**ROPN1L – Ropporin-1-like protein in Homo sapiens**

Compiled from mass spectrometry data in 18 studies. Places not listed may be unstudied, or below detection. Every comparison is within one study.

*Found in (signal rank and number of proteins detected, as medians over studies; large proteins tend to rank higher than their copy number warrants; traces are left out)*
  bronchoalveolar lavage fluid; rank 560 of 4600 (1 study)
  sperm; rank 520 of 2600 (9 studies, middle half 460 to 1200)
  small airway; rank 680 of 2600 (1 study)
  nasal epithelium ALI culture; rank 900 of 4300 (1 study)
  nasal epithelium ALI culture (Homo sapiens with Severe acute respiratory syndrome coronavirus 2); rank 1100 of 4300 (1 study)
  testis; rank 1400 of 5700 (1 study)
  honeycomb cyst airway; rank 1300 of 3500 (1 study)
  semen; rank 1000 of 1800 (1 study)
  lung airway cells; rank 940 of 1500 (1 study)
  bronchial epithelial cells; rank 2400 of 3700 (1 study)

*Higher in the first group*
  human HEK293T cells; miR-34a vs negative control siRNA: 1.6× (n=5)
  human HEK293T cells; abasic-modified miR-34a vs negative control siRNA: 1.4× (n=5)
  H9 human embryonic stem cells differentiating into induced neurons by NGN2 induction; day 1 vs day 0 of neuronal differentiation: 1.6× (n=2)
  H9 human embryonic stem cells differentiating into induced neurons by NGN2 induction; day 2 vs day 0 of neuronal differentiation: 3.4× (n=2)
  H9 human embryonic stem cells differentiating into induced neurons by NGN2 induction; day 4 vs day 0 of neuronal differentiation: 1.4× (n=2)

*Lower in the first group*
  laser-microdissected epithelial cells from human fallopian tube lesions and high-grade serous carcinoma; STIL vs FOXJ1-negative epithelium: 3.3× (n=8)
  H9 human embryonic stem cells differentiating into induced neurons by NGN2 induction; day 12 vs day 0 of neuronal differentiation: 1.9× (n=2)

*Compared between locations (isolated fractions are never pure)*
  laser-microdissected epithelial cells from human fallopian tube lesions and high-grade serous carcinoma; FOXJ1-positive vs FOXJ1-negative epithelium: 3.6× higher (n=25)